## CFAP20, Cilia- and flagella-associated protein 20, Equus caballus

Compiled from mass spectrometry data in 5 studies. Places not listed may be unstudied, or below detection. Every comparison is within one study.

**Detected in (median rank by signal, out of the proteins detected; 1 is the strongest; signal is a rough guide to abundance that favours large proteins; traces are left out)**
• sperm | no. 110 of 190 (2 studies, 110 to 120)
• superficial digital flexor tendon | no. 1600 of 4600 (1 study)
• deep digital flexor tendon | no. 1600 of 3900 (1 study)
• endometrium | no. 1200 of 2000 (1 study)
• articular cartilage | no. 1900 of 3000 (1 study)
• common digital extensor tendon | no. 2400 of 3800 (1 study)